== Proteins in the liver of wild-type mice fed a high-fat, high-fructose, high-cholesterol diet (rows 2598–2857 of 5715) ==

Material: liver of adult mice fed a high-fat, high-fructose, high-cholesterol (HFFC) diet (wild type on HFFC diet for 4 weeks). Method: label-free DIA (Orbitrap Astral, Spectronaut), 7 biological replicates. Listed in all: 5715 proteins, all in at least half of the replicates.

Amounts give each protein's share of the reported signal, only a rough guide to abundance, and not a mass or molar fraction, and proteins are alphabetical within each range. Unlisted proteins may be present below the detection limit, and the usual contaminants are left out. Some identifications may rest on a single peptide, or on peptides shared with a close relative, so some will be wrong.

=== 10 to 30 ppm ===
• ATP-binding cassette sub-family F member 2 (Abcf2) [Q99LE6]
• Phosphatidylserine lipase ABHD16A (Abhd16a) [Q9Z1Q2]
• 1-acylglycerol-3-phosphate O-acyltransferase ABHD5 (Abhd5) [Q9DBL9]
• Peroxisomal succinyl-coenzyme A thioesterase (Acot4) [Q8BWN8]
• Peroxisomal acyl-coenzyme A oxidase 3 (Acox3) [Q9EPL9]
• Actin, cytoplasmic 1 (Actb) [P60710]
• Alpha-adducin (Add1) [Q9QYC0]
• ADP-dependent glucokinase (Adpgk) [Q8VDL4]
• AFG1-like ATPase (Afg1l) [Q3V384]
• Mitochondrial inner membrane m-AAA protease component AFG3L1 (Afg3l1) [Q920A7]
• Activator of 90 kDa heat shock protein ATPase homolog 2 (Ahsa2) [Q8N9S3]
• Dolichyl-phosphate beta-glucosyltransferase (Alg5) [Q9DB25]
• Annexin A1 (Anxa1) [P10107]
• Apolipoprotein A-V (Apoa5) [Q8C7G5]
• Serine/threonine-protein kinase A-Raf (Araf) [P04627]
• ADP-ribosylation factor GTPase-activating protein 1 (Arfgap1) [Q9EPJ9]
• Brefeldin A-inhibited guanine nucleotide-exchange protein 2 (Arfgef2) [A2A5R2]
• Armadillo repeat-containing protein 10 (Armc10) [Q9D0L7]
• Damage-control phosphatase ARMT1 (Armt1) [A6H630]
• Arpin (Arpin) [Q9D0A3]
• Cysteine protease ATG4A (Atg4a) [Q8C9S8]
• V-type proton ATPase subunit C 1 (Atp6v1c1) [Q9Z1G3]
• Ataxin-7-like protein 3B (Atxn7l3b) [Q3UD01]
• BAR/IMD domain-containing adapter protein 2 (Baiap2) [Q8BKX1]
• Cholinesterase (Bche) [Q03311]
• Bcl-2-like protein 1 (Bcl2l1) [Q64373]
• BH3-interacting domain death agonist (Bid) [P70444]
• BRCA1-associated protein (Brap) [Q99MP8]
• Transcription factor BTF3 (Btf3) [Q64152]
• Cell adhesion molecule 1 (Cadm1) [Q8R5M8]
• Peripheral plasma membrane protein CASK (Cask) [O70589]
• Chromobox protein homolog 1 (Cbx1) [P83917]
• Mitochondrial potassium channel (Ccdc51) [Q3URS9]
• ADP-ribosyl cyclase/cyclic ADP-ribose hydrolase 1 (Cd38) [P56528]
• CDP-diacylglycerol--inositol 3-phosphatidyltransferase (Cdipt) [Q8VDP6]
• Charged multivesicular body protein 1B1 (Chmp1b1) [Q99LU0]
• Cysteine and histidine-rich domain-containing protein 1 (Chordc1) [Q9D1P4]
• Putative lipid scramblase CLPTM1 (Clptm1) [Q8VBZ3]
• CKLF-like MARVEL transmembrane domain-containing protein 4 (Cmtm4) [Q8CJ61]
• Protein canopy homolog 4 (Cnpy4) [Q8BQ47]
• COMM domain-containing protein 10 (Commd10) [Q8JZY2]
• COMM domain-containing protein 7 (Commd7) [Q8BG94]
• Casein kinase II subunit beta (Csnk2b) [P67871]
• Catenin alpha-2 (Ctnna2) [Q61301]
• Copper homeostasis protein cutC homolog (Cutc) [Q9D8X1]
• Cytoplasmic FMR1-interacting protein 1 (Cyfip1) [Q7TMB8]
• Cytochrome P450, family 2, subfamily c, polypeptide 67 (Cyp2c67) [Q569X9]
• Cytochrome P450 3A25 (Cyp3a25) [O09158]
• Cyp4f15 protein (Cyp4f15) [Q8VCA4]
• Lanosterol 14-alpha demethylase (Cyp51a1) [Q8K0C4]
• DDB1- and CUL4-associated factor 8 (Dcaf8) [Q8N7N5]
• Decorin (Dcn) [P28654]
• Putative hydrolase DDAH2 (Ddah2) [Q99LD8]
• Probable ATP-dependent RNA helicase DDX46 (Ddx46) [Q569Z5]
• Dehydrogenase/reductase 7 like 1 (Dhrs7l) [A0A140LIS8]
• ATP-dependent RNA helicase DHX29 (Dhx29) [Q6PGC1]
• ATP-dependent RNA helicase DHX30 (Dhx30) [Q99PU8]
• Dematin (Dmtn) [Q9WV69]
• DnaJ homolog subfamily B member 2 (Dnajb2) [Q9QYI5]
• DnaJ heat shock protein family (Hsp40) member C13 (Dnajc13) [D4AFX7]
• DnaJ homolog subfamily C member 7 (Dnajc7) [Q9QYI3]
• Endothelin-converting enzyme 1 (Ece1) [Q4PZA2]
• Translation initiation factor eIF2B subunit alpha (Eif2b1) [Q99LC8]
• Eukaryotic translation initiation factor 3 subunit M (Eif3m) [Q99JX4]
• Alpha-endosulfine (Ensa) [P60840]
• ERBB receptor feedback inhibitor 1 (Errfi1) [Q99JZ7]
• Exocyst complex component 3 (Exoc3) [Q6KAR6]
• FAS-associated factor 1 (Faf1) [P54731]
• FERM, ARHGEF and pleckstrin domain-containing protein 2 (Farp2) [Q91VS8]
• High affinity immunoglobulin epsilon receptor subunit gamma (Fcer1g) [P20491]
• Ferredoxin-2, mitochondrial (Fdx2) [Q9CPW2]
• FHF complex subunit HOOK interacting protein 2A (Fhip2a) [Q8CDM8]
• Bis(5'-adenosyl)-triphosphatase (Fhit) [O89106]
• Four and a half LIM domains protein 1 (Fhl1) [P97447]
• Protein flightless-1 homolog (Flii) [Q9JJ28]
• Fructosamine-3-kinase (Fn3k) [Q9ER35]
• N-acetylgalactosamine kinase (Galk2) [Q68FH4]
• Golgi to ER traffic protein 4 homolog (Get4) [Q9D1H7]
• Glycolipid transfer protein (Gltp) [Q9JL62]
• Glycolipid transfer protein domain-containing protein 2 (Gltpd2) [Q8K0R6]
• Flavin-containing monooxygenase (Gm4846) [B2RWH8]
• Guanine nucleotide-binding protein G(q) subunit alpha (Gnaq) [P21279]
• Guanine nucleotide-binding protein G(I)/G(S)/G(O) subunit gamma-5 (Gng5) [Q80SZ7]
• Glucosamine 6-phosphate N-acetyltransferase (Gnpnat1) [Q9JK38]
• N-acetylglucosamine-6-sulfatase (Gns) [Q8BFR4]
• Golgin subfamily A member 2 (Golga2) [Q921M4]
• Golgi-associated PDZ and coiled-coil motif-containing protein (Gopc) [Q8BH60]
• Glutathione peroxidase 3 (Gpx3) [P46412]
• Growth factor receptor-bound protein 7 (Grb7) [Q03160]
• Glutathione S-transferase Mu 5 (Gstm5) [P48774]
• Guanylate kinase (Guk1) [Q64520]
• Glycogenin-1 (Gyg1) [Q9R062]
• Histone H3.3C (H3-5/H3-3a) [P02301]
• Globin d1 (Hbq1b) [Q3U0A6]
• HBS1-like protein (Hbs1l) [Q69ZS7]
• Hepatocyte growth factor-regulated tyrosine kinase substrate (Hgs) [Q99LI8]
• Hypermethylated in cancer 2 protein (Hic2) [Q9JLZ6]
• Non-histone chromosomal protein HMG-17 (Hmgn2) [P09602]
• Heme oxygenase 1 (Hmox1) [P14901]
• Heterogeneous nuclear ribonucleoprotein A0 (Hnrnpa0) [Q9CX86]
• Heterogeneous nuclear ribonucleoprotein H2 (Hnrnph2) [P70333]
• Serine protease hepsin (Hpn) [O35453]
• Isopentenyl-diphosphate Delta-isomerase 1 (Idi1) [P58044]
• Insulin-like growth factor-binding protein 7 (Igfbp7) [Q61581]
• Protein Red (Ik) [Q9Z1M8]
• E3 ubiquitin-protein ligase KCMF1 (Kcmf1) [Q80UY2]
• Kinesin light chain 4 (Klc4) [Q9DBS5]
• La-related protein 4B (Larp4b) [Q6A0A2]
• Low density lipoprotein receptor adapter protein 1 (Ldlrap1) [Q8C142]
• Octanoyl-[acyl-carrier-protein]:protein N-octanoyltransferase LIPT2, mitochondrial (Lipt2) [Q9D009]
• Lipopolysaccharide-responsive and beige-like anchor protein (Lrba) [Q9ESE1]
• Leucine-rich repeat flightless-interacting protein 1 (Lrrfip1) [Q3UZ39]
• Protein LSM12 (Lsm12) [Q9D0R8]
• Dual specificity mitogen-activated protein kinase kinase 3 (Map2k3) [O09110]
• Dual specificity mitogen-activated protein kinase kinase 4 (Map2k4) [P47809]
• Mitogen-activated protein kinase kinase kinase 2 (Map3k2) [Q61083]
• E3 ubiquitin-protein ligase MARCHF5 (Marchf5) [Q3KNM2]
• Mannose-binding protein A (Mbl1) [P39039]
• Mitochondrial intermediate peptidase (Mipep) [A6H611]
• Motile sperm domain-containing protein 2 (Mospd2) [Q9CWP6]
• Mitochondrial inner membrane protein Mpv17 (Mpv17) [P19258]
• Large ribosomal subunit protein uL1m (Mrpl1) [Q99N96]
• Large ribosomal subunit protein uL13m (Mrpl13) [Q9D1P0]
• Large ribosomal subunit protein mL40 (Mrpl40) [Q9Z2Q5]
• Large ribosomal subunit protein mL54 (Mrpl54) [Q9CPW3]
• Small ribosomal subunit protein uS10m (Mrps10) [Q80ZK0]
• Small ribosomal subunit protein uS7m (Mrps7) [Q80X85]
• Cytochrome c oxidase subunit 3 (mt-Co3) [P00416]
• NADH-ubiquinone oxidoreductase chain 1 (Mtnd1) [P03888]
• NADH-ubiquinone oxidoreductase chain 4 (Mtnd4) [P03911]
• Methionine synthase (Mtr) [A6H5Y3]
• Exosome RNA helicase MTR4 (Mtrex) [Q9CZU3]
• Protein MTSS 1 (Mtss1) [Q8R1S4]
• Unconventional myosin-Ie (Myo1e) [E9Q634]
• Asparaginyl-tRNA synthetase (Nars2) [Q8BGV0]
• SH2/SH3 adapter protein Nck1 (Nck1) [Q99M51]
• Nck-associated protein 1 (Nckap1) [P28660]
• Nuclear factor 1 B-type (Nfib) [P97863]
• Nuclear factor 1 C-type (Nfic) [P70255]
• Protein NipSnap homolog 2 (Nipsnap2) [O55126]
• NPC intracellular cholesterol transporter 1 (Npc1) [O35604]
• Cytosolic Fe-S cluster assembly factor NUBP2 (Nubp2) [Q9R061]
• Bis(5'-nucleosyl)-tetraphosphatase [asymmetrical] (Nudt2) [P56380]
• Nuclear pore glycoprotein p62 (Nup62) [Q63850]
• Oxysterol-binding protein-related protein 1 (Osbpl1a) [Q91XL9]
• Ubiquitin thioesterase otulin (Otulin) [Q3UCV8]
• Presenilin-associated rhomboid-like protein, mitochondrial (Parl) [Q5XJY4]
• Phosducin-like protein 3 (Pdcl3) [Q8BVF2]
• 2',5'-phosphodiesterase 12 (Pde12) [Q3TIU4]
• Peroxisomal membrane protein 11B (Pex11b) [Q9Z210]
• ATP-dependent 6-phosphofructokinase, muscle type (Pfkm) [P47857]
• Serine/threonine-protein phosphatase PGAM5, mitochondrial (Pgam5) [Q8BX10]
• Phosphoethanolamine/phosphocholine phosphatase (Phospho1) [Q8R2H9]
• Pirin (Pir) [Q9D711]
• Placenta-specific gene 8 protein (Plac8) [Q9JI48]
• Probable thioesterase PNKD (Pnkd) [Q69ZP3]
• Chemokine subfamily B Cys-X-Cys (Ppbp) [Q9EQI5]
• Peptidyl-prolyl cis-trans isomerase H (Ppih) [Q9D868]
• Peptidyl-prolyl cis-trans isomerase-like 1 (Ppil1) [Q9D0W5]
• Serine/threonine-protein phosphatase PP1-beta catalytic subunit (Ppp1cb) [P62141]
• Serine/threonine-protein phosphatase 6 catalytic subunit (Ppp6c) [Q9CQR6]
• 5'-AMP-activated protein kinase catalytic subunit alpha-2 (Prkaa2) [Q8BRK8]
• Phosphoribosyl pyrophosphate synthase-associated protein 2 (Prpsap2) [Q8R574]
• Protein tyrosine phosphatase domain-containing protein 1 (Ptpdc1) [Q6NZK8]
• Putative peptidyl-tRNA hydrolase PTRHD1 (Ptrhd1) [D3Z4S3]
• Glycogen phosphorylase, brain form (Pygb) [Q8CI94]
• UPF0235 protein C15orf40 homolog (Q9CRC3)
• Uncharacterized protein C2orf72 homolog (Q9CYS6)
• Ras-related protein Rab-1B (Rab1b) [Q9D1G1]
• UV excision repair protein RAD23 homolog A (Rad23a) [P54726]
• Ras-related protein Rap-2c (Rap2c) [Q8BU31]
• Splicing factor 45 (Rbm17) [Q8JZX4]
• RNA-binding protein 25 (Rbm25) [B2RY56]
• Reticulocalbin-2 (Rcn2) [Q8BP92]
• Receptor expression-enhancing protein 5 (Reep5) [Q60870]
• Protein RER1 (Rer1) [Q9CQU3]
• GTP-binding protein Rheb (Rheb) [Q921J2]
• Antiviral innate immune response receptor RIG-I (Rigi) [Q6Q899]
• Ribonuclease T2-A (Rnaset2a/Rnaset2b) [C0HKG5]
• E3 ubiquitin-protein ligase RNF185 (Rnf185) [Q91YT2]
• E3 ubiquitin-protein ligase RNF213 (Rnf213) [E9Q555]
• Replication protein A 32 kDa subunit (Rpa2) [Q62193]
• Small ribosomal subunit protein eS24 (Rps24) [P62849]
• Protein S100-A9 (S100a9) [P31725]
• Store-operated calcium entry-associated regulatory factor (Saraf) [Q8R3Q0]
• Stromal cell-derived factor 2 (Sdf2) [Q9DCT5]
• Succinate dehydrogenase assembly factor 2, mitochondrial (Sdhaf2) [Q8C6I2]
• Serine dehydratase-like (Sdsl) [Q8R238]
• Ethanolaminephosphotransferase 1 (Selenoi) [Q80TA1]
• Septin-11 (Septin11) [Q8C1B7]
• Splicing factor 3B subunit 6 (Sf3b6) [P59708]
• Solute carrier family 12 member 7 (Slc12a7) [Q9WVL3]
• Mitochondrial adenyl nucleotide antiporter SLC25A23 (Slc25a23) [Q6GQS1]
• Mitochondrial adenyl nucleotide antiporter SLC25A25 (Slc25a25) [A2ASZ8]
• Solute carrier family 2, facilitated glucose transporter member 9 (Slc2a9) [Q3T9X0]
• Acetyl-coenzyme A transporter 1 (Slc33a1) [Q99J27]
• UDP-N-acetylglucosamine transporter (Slc35a3) [Q8R1T4]
• Nucleotide sugar transporter SLC35D1 (Slc35d1) [A2AKQ0]
• SAFB-like transcription modulator (Sltm) [Q8CH25]
• SWI/SNF complex subunit SMARCC2 (Smarcc2) [Q6PDG5]
• Small integral membrane protein 20 (Smim20) [D3Z7Q2]
• Gene model 561, (NCBI) (Smim26) [Q3V460]
• SNARE-associated protein Snapin (Snapin) [Q9Z266]
• Vacuolar-sorting protein SNF8 (Snf8) [Q9CZ28]
• Sequestosome-1 (Sqstm1) [Q64337]
• Serine racemase (Srr) [Q9QZX7]
• Serine/arginine-rich splicing factor 10 (Srsf10) [Q9R0U0]
• Serine/arginine-rich splicing factor 9 (Srsf9) [Q9D0B0]
• Translocon-associated protein subunit delta (Ssr4) [Q62186]
• Serine/threonine-protein kinase 24 (Stk24) [Q99KH8]
• Stathmin (Stmn1) [P54227]
• Syntaxin-8 (Stx8) [O88983]
• Transcription elongation factor SPT4-A (Supt4h1a/Supt4h1b) [P63271]
• Surfeit locus protein 1 (Surf1) [P09925]
• Switch-associated protein 70 (Swap70) [Q6A028]
• Synaptogyrin-2 (Syngr2) [O55101]
• Transcriptional adapter (Tada2b) [D3Z4Z0]
• Tapasin-related protein (Tapbpl) [Q8VD31]
• Transforming growth factor-beta-induced protein ig-h3 (Tgfbi) [P82198]
• Thrombospondin-1 (Thbs1) [P35441]
• THUMP domain-containing protein 1 (Thumpd1) [Q99J36]
• Complex I assembly factor TIMMDC1, mitochondrial (Timmdc1) [Q8BUY5]
• TIP41-like protein (Tiprl) [Q8BH58]
• TLC domain-containing protein 1 (Tlcd1) [Q99JT6]
• Transmembrane 9 superfamily member 1 (Tm9sf1) [Q9DBU0]
• Transmembrane 9 superfamily member 2 (Tm9sf2) [P58021]
• Transmembrane protein 160 (Tmem160) [Q9D938]
• Transmembrane protein 243, mitochondrial (Tmem243) [B2RVB9]
• Transmembrane protein 43 (Tmem43) [Q9DBS1]
• Thymosin beta-10 (Tmsb10) [Q6ZWY8]
• Tensin-2 (Tns2) [Q8CGB6]
• Tenascin XB (Tnxb) [A0A5F8MPH8]
• Mitochondrial import receptor subunit TOM34 (Tomm34) [Q9CYG7]
• Mitochondrial import receptor subunit TOM40 homolog (Tomm40) [Q9QYA2]
• Trafficking protein particle complex subunit 13 (Trappc13) [Q3TIR1]
• Telomerase RNA component interacting RNase (Trir) [Q9D735]
• Tetratricopeptide repeat protein 27 (Ttc27) [Q8CD92]
• Thioredoxin reductase 2, mitochondrial (Txnrd2) [Q9JLT4]
• Thymidine phosphorylase (Tymp) [Q99N42]
• U2 snRNP-associated SURP motif-containing protein (U2surp) [Q6NV83]
• UDP-N-acetylhexosamine pyrophosphorylase (Uap1) [Q91YN5]
• Ubiquitin-like modifier-activating enzyme 5 (Uba5) [Q8VE47]
• Ubiquitin-conjugating enzyme E2 A (Ube2a) [Q9Z255]
• Ubiquitin-conjugating enzyme E2 R2 (Ube2r2) [Q6ZWZ2]
• Ubiquitin-conjugating enzyme E2 variant 1 (Ube2v1) [Q9CZY3]
• Ubiquitin conjugation factor E4 A (Ube4a) [E9Q735]
• Ubiquitin-like protein 4A (Ubl4a) [P21126]
• Ubiquitin-like domain-containing CTD phosphatase 1 (Ublcp1) [Q8BGR9]
• Ubiquinol-cytochrome-c reductase complex assembly factor 3 (Uqcc3) [Q8K2T4]
• Ubiquitin carboxyl-terminal hydrolase 15 (Usp15) [Q8R5H1]
• Ubiquitin carboxyl-terminal hydrolase 4 (Usp4) [P35123]
• Vacuolar protein sorting 13D (Vps13d) [B1ART1]
• Vacuolar protein sorting-associated protein 26B (Vps26b) [Q8C0E2]
• VPS35 endosomal protein-sorting factor-like (Vps35l) [Q8BWQ6]
• Vacuolar protein sorting-associated protein 45 (Vps45) [P97390]
• WW domain-binding protein 2 (Wbp2) [P97765]
• Protein YIPF3 (Yipf3) [Q3UDR8]
• YTH domain-containing family protein 3 (Ythdf3) [Q8BYK6]
• Zinc finger FYVE domain-containing protein 1 (Zfyve1) [Q810J8]
• Zyxin (Zyx) [Q62523]